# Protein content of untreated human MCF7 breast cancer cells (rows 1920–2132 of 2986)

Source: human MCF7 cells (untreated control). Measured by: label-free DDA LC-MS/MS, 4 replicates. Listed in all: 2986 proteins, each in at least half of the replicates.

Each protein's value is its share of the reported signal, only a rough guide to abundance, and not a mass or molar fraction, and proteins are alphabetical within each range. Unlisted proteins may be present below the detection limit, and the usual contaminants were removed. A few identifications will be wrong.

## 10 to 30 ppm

| Gene name | Protein name |
| --- | --- |
| AAMP | Angio-associated migratory cell protein |
| ABCF2 | ATP-binding cassette sub-family F member 2 |
| ACOX3 | Peroxisomal acyl-coenzyme A oxidase 3 |
| ADAM10 | Disintegrin and metalloproteinase domain-containing protein 10 |
| ADISSP | Adipose-secreted signaling protein |
| ADPGK | ADP-dependent glucokinase |
| ADPRS | ADP-ribosylhydrolase ARH3 |
| ADRM1 | Proteasomal ubiquitin receptor ADRM1 |
| ADSS2 | Adenylosuccinate synthetase isozyme 2 |
| AK4 | Adenylate kinase 4, mitochondrial |
| AKR1C1 | Aldo-keto reductase family 1 member C1 |
| ASMTL | Probable bifunctional dTTP/UTP pyrophosphatase/methyltransferase protein |
| ATOX1 | Copper transport protein ATOX1 |
| ATP6AP1 | V-type proton ATPase subunit S1 |
| ATP6V0D1 | V-type proton ATPase subunit d 1 |
| ATP6V1E1 | V-type proton ATPase subunit E 1 |
| ATP6V1G1 | V-type proton ATPase subunit G 1 |
| BAIAP2L1 | BAR/IMD domain-containing adapter protein 2-like 1 |
| BCKDHA | 2-oxoisovalerate dehydrogenase subunit alpha, mitochondrial |
| BRD3 | Bromodomain-containing protein 3 |
| BRK1 | Protein BRICK1 |
| BTD | Biotinidase |
| CAMK2D | Calcium/calmodulin-dependent protein kinase type II subunit delta |
| CAP2 | Adenylyl cyclase-associated protein 2 |
| CBR3 | Carbonyl reductase [NADPH] 3 |
| CD276 | CD276 antigen |
| CD2AP | CD2-associated protein |
| CDK5 | Cyclin-dependent kinase 5 |
| CFDP1 | Craniofacial development protein 1 |
| CHMP2A | Charged multivesicular body protein 2a |
| CLU | Clusterin |
| CLUH | Clustered mitochondria protein homolog |
| COX6B1 | Cytochrome c oxidase subunit 6B1 |
| CPT1A | Carnitine O-palmitoyltransferase 1, liver isoform |
| CPT2 | Carnitine O-palmitoyltransferase 2, mitochondrial |
| CRABP1 | Cellular retinoic acid-binding protein 1 |
| CREB1 | Cyclic AMP-responsive element-binding protein 1 |
| CRK | Adapter molecule crk |
| CTSL | Procathepsin L |
| DBT | Lipoamide acyltransferase component of branched-chain alpha-keto acid dehydrogenase complex, mitochondrial |
| DHCR24 | Delta(24)-sterol reductase |
| DHX16 | Pre-mRNA-splicing factor ATP-dependent RNA helicase DHX16 |
| DHX36 | ATP-dependent DNA/RNA helicase DHX36 |
| DNAJC1 | DnaJ homolog subfamily C member 1 |
| DNAJC19 | Mitochondrial import inner membrane translocase subunit TIM14 |
| DNAJC5 | DnaJ homolog subfamily C member 5 |
| DPYSL4 | Dihydropyrimidinase-related protein 4 |
| DUSP3 | Dual specificity protein phosphatase 3 |
| ECPAS | Proteasome adapter and scaffold protein ECM29 |
| EIF1AD | Probable RNA-binding protein EIF1AD |
| ELP1 | Elongator complex protein 1 |
| EMC7 | Endoplasmic reticulum membrane protein complex subunit 7 |
| EMG1 | Ribosomal RNA small subunit methyltransferase NEP1 |
| EPS8L3 | Epidermal growth factor receptor kinase substrate 8-like protein 3 |
| EXOSC4 | Exosome complex component RRP41 |
| FAM162A | Protein FAM162A |
| FAM83H | Protein FAM83H |
| FAM98B | Protein FAM98B |
| FBXO22 | F-box only protein 22 |
| FIP1L1 | Pre-mRNA 3'-end-processing factor FIP1 |
| FKBP5 | Peptidyl-prolyl cis-trans isomerase FKBP5 |
| FLII | Protein flightless-1 homolog |
| FMC1 | Protein FMC1 homolog |
| FOXA1 | Hepatocyte nuclear factor 3-alpha |
| GAR1 | H/ACA ribonucleoprotein complex subunit 1 |
| GATAD2A | Transcriptional repressor p66-alpha |
| GCLC | Glutamate--cysteine ligase catalytic subunit |
| GNAI2 | Guanine nucleotide-binding protein G(i) subunit alpha-2 |
| GON7 | EKC/KEOPS complex subunit GON7 |
| GOPC | Golgi-associated PDZ and coiled-coil motif-containing protein |
| GPKOW | G-patch domain and KOW motifs-containing protein |
| GREB1 | Protein GREB1 |
| GSKIP | GSK3B-interacting protein |
| GTF3C5 | General transcription factor 3C polypeptide 5 |
| HBS1L | HBS1-like protein |
| HDGFL3 | Hepatoma-derived growth factor-related protein 3 |
| HMGCS1 | Hydroxymethylglutaryl-CoA synthase, cytoplasmic |
| HPCAL1/HPCA | Hippocalcin-like protein 1 |
| HSCB | Iron-sulfur cluster co-chaperone protein HscB |
| HSPA4L | Heat shock 70 kDa protein 4L |
| HYPK | Huntingtin-interacting protein K |
| IMPDH1 | Inosine-5'-monophosphate dehydrogenase 1 |
| ITGB4 | Integrin beta-4 |
| JAGN1 | Protein jagunal homolog 1 |
| KDM2A | Lysine-specific demethylase 2A |
| KLC1 | Kinesin light chain 1 |
| LPP | Lipoma-preferred partner |
| LUC7L | Putative RNA-binding protein Luc7-like 1 |
| MAL2 | Protein MAL2 |
| MAN1A1 | Mannosyl-oligosaccharide 1,2-alpha-mannosidase IA |
| MAP7 | Ensconsin |
| MAZ | Myc-associated zinc finger protein |
| MCMBP | Mini-chromosome maintenance complex-binding protein |
| METTL26 | Methyltransferase-like 26 |
| MGMT | Methylated-DNA--protein-cysteine methyltransferase |
| MIA3 | Transport and Golgi organization protein 1 homolog |
| MLYCD | Malonyl-CoA decarboxylase, mitochondrial |
| MRPL39 | Large ribosomal subunit protein mL39 |
| MRPL46 | Large ribosomal subunit protein mL46 |
| MRPS28 | Small ribosomal subunit protein bS1m |
| MTHFD1L | Monofunctional C1-tetrahydrofolate synthase, mitochondrial |
| MTX1 | Metaxin-1 |
| MYEF2 | Myelin expression factor 2 |
| NAXD | ATP-dependent (S)-NAD(P)H-hydrate dehydratase |
| NCAPD2 | Condensin complex subunit 1 |
| NCBP2 | Nuclear cap-binding protein subunit 2 |
| NDUFA12 | NADH dehydrogenase [ubiquinone] 1 alpha subcomplex subunit 12 |
| NDUFA13 | NADH dehydrogenase [ubiquinone] 1 alpha subcomplex subunit 13 |
| NDUFA9 | NADH dehydrogenase [ubiquinone] 1 alpha subcomplex subunit 9, mitochondrial |
| NDUFB4 | NADH dehydrogenase [ubiquinone] 1 beta subcomplex subunit 4 |
| NDUFB8 | NADH dehydrogenase [ubiquinone] 1 beta subcomplex subunit 8, mitochondrial |
| NDUFS7 | NADH dehydrogenase [ubiquinone] iron-sulfur protein 7, mitochondrial |
| NECTIN2 | Nectin-2 |
| NENF | Neudesin |
| NLN | Neurolysin, mitochondrial |
| NOL3 | Nucleolar protein 3 |
| NOSIP | Nitric oxide synthase-interacting protein |
| NRDC | Nardilysin |
| NUP54 | Nucleoporin p54 |
| NUP88 | Nuclear pore complex protein Nup88 |
| OARD1 | ADP-ribose glycohydrolase OARD1 |
| OAT | Ornithine aminotransferase, mitochondrial |
| OGA | Protein O-GlcNAcase |
| OGFR | Opioid growth factor receptor |
| ORC4 | Origin recognition complex subunit 4 |
| OXR1 | Oxidation resistance protein 1 |
| PAIP2 | Polyadenylate-binding protein-interacting protein 2 |
| PAK4 | Serine/threonine-protein kinase PAK 4 |
| PAPSS2 | Bifunctional 3'-phosphoadenosine 5'-phosphosulfate synthase 2 |
| PAWR | PRKC apoptosis WT1 regulator protein |
| PCCA | Propionyl-CoA carboxylase alpha chain, mitochondrial |
| PCYT2 | Ethanolamine-phosphate cytidylyltransferase |
| PDLIM7 | PDZ and LIM domain protein 7 |
| PFKM | ATP-dependent 6-phosphofructokinase, muscle type |
| PHF6 | PHD finger protein 6 |
| PLCG1 | 1-phosphatidylinositol 4,5-bisphosphate phosphodiesterase gamma-1 |
| PML | Protein PML |
| POLDIP3 | Polymerase delta-interacting protein 3 |
| POLR2B | DNA-directed RNA polymerase II subunit RPB2 |
| POP1 | Ribonucleases P/MRP protein subunit POP1 |
| PPAT | Amidophosphoribosyltransferase |
| PPIE | Peptidyl-prolyl cis-trans isomerase E |
| PPIL4 | Peptidyl-prolyl cis-trans isomerase-like 4 |
| PPP1R11 | E3 ubiquitin-protein ligase PPP1R11 |
| PPP5C | Serine/threonine-protein phosphatase 5 |
| PREB | Guanine nucleotide-exchange factor SEC12 |
| PREX1 | Phosphatidylinositol 3,4,5-trisphosphate-dependent Rac exchanger 1 protein |
| PRKAG1 | 5'-AMP-activated protein kinase subunit gamma-1 |
| PRPSAP2 | Phosphoribosyl pyrophosphate synthase-associated protein 2 |
| PRRC2A | Protein PRRC2A |
| PSMD10 | 26S proteasome non-ATPase regulatory subunit 10 |
| PSMF1 | Proteasome inhibitor PI31 subunit |
| PTGR2 | Prostaglandin reductase 2 |
| PTPN23 | Tyrosine-protein phosphatase non-receptor type 23 |
| PTRHD1 | Putative peptidyl-tRNA hydrolase PTRHD1 |
| PWP2 | Periodic tryptophan protein 2 homolog |
| QDPR | Dihydropteridine reductase |
| RAB3D | Ras-related protein Rab-3D |
| RAB4A | Ras-related protein Rab-4A |
| RABGAP1 | Rab GTPase-activating protein 1 |
| RALA | Ras-related protein Ral-A |
| RBM15 | RNA-binding protein 15 |
| RBM22 | Pre-mRNA-splicing factor RBM22 |
| RBM26 | RNA-binding protein 26 |
| RBX1 | E3 ubiquitin-protein ligase RBX1 |
| RCC1L | RCC1-like G exchanging factor-like protein |
| RCN2 | Reticulocalbin-2 |
| RDH11 | Retinol dehydrogenase 11 |
| RNF20 | E3 ubiquitin-protein ligase BRE1A |
| RNF40 | E3 ubiquitin-protein ligase BRE1B |
| ROCK2 | Rho-associated protein kinase 2 |
| RPIA | Ribose-5-phosphate isomerase |
| RRP1B | Ribosomal RNA processing protein 1 homolog B |
| SAP18 | Histone deacetylase complex subunit SAP18 |
| SAP30BP | SAP30-binding protein |
| SEC24A | Protein transport protein Sec24A |
| SGPL1 | Sphingosine-1-phosphate lyase 1 |
| SLC25A11 | Mitochondrial 2-oxoglutarate/malate carrier protein |
| SLC27A2 | Long-chain fatty acid transport protein 2 |
| SNAP29 | Synaptosomal-associated protein 29 |
| SNRNP27 | U4/U6.U5 small nuclear ribonucleoprotein 27 kDa protein |
| SNRPC | U1 small nuclear ribonucleoprotein C |
| SON | Protein SON |
| SREK1 | Splicing regulatory glutamine/lysine-rich protein 1 |
| SRPRA | Signal recognition particle receptor subunit alpha |
| STAT1 | Signal transducer and activator of transcription 1-alpha/beta |
| SULT2B1 | Sulfotransferase 2B1 |
| SYAP1 | Synapse-associated protein 1 |
| SYNJ2BP | Synaptojanin-2-binding protein |
| TBC1D4 | TBC1 domain family member 4 |
| TIMM10 | Mitochondrial import inner membrane translocase subunit Tim10 |
| TIMM50 | Mitochondrial import inner membrane translocase subunit TIM50 |
| TJP3 | Tight junction protein ZO-3 |
| TOR1AIP2 | Torsin-1A-interacting protein 2 |
| TRIOBP | TRIO and F-actin-binding protein |
| TUBA1C | Tubulin alpha-1C chain |
| TXNL4A | Thioredoxin-like protein 4A |
| UBE2A | Ubiquitin-conjugating enzyme E2 A |
| UBL5 | Ubiquitin-like protein 5 |
| UBQLN2 | Ubiquilin-2 |
| UBR4 | E3 ubiquitin-protein ligase UBR4 |
| USP8 | Ubiquitin carboxyl-terminal hydrolase 8 |
| UTP14A | U3 small nucleolar RNA-associated protein 14 homolog A |
| VANGL1 | Vang-like protein 1 |
| VPS4B | Vacuolar protein sorting-associated protein 4B |
| WASHC4 | WASH complex subunit 4 |
| WASHC5 | WASH complex subunit 5 |
| WDHD1 | WD repeat and HMG-box DNA-binding protein 1 |
| WDR36 | WD repeat-containing protein 36 |
| XPO5 | Exportin-5 |
| ZMPSTE24 | CAAX prenyl protease 1 homolog |
| ZNF217 | Zinc finger protein 217 |
| ZNF787 | Zinc finger protein 787 |